**Sus scrofa Mitochondrial import inner membrane translocase subunit TIM17 (TIMM17B) [A0A4X1VJI6]**

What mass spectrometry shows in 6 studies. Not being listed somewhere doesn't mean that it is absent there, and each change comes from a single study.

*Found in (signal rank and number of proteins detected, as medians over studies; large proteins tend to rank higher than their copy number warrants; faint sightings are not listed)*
- sperm — rank 680 of 1300 (1 study)
- liver — rank 2400 of 5600 (1 study)
- anterior pituitary cells — rank 2700 of 6400 (1 study)
- duodenum — rank 2100 of 3500 (1 study)
- pancreatic ductal organoids — rank 4300 of 8300 (1 study)
- pancreas — rank 3900 of 6900 (1 study)